Title: Schizosaccharomyces pombe Uncharacterized RNA-binding protein C644.16 (SPAC644.16)

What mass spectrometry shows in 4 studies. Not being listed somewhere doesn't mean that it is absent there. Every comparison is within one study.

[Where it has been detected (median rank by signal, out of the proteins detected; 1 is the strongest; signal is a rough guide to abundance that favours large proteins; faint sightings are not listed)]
cultured cells: no. 1800 of 3000 (2 studies, 1400 to 2200)

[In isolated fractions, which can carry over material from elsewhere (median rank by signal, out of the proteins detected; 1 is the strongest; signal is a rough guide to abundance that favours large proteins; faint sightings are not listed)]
cultured cells, culture medium: no. 750 of 2800 (1 study)

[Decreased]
fission yeast p41-nmt1:slp1 cells grown in EMM | thiamine (6 h, slp1 repression) vs 0 h | 1.6-fold (n=4)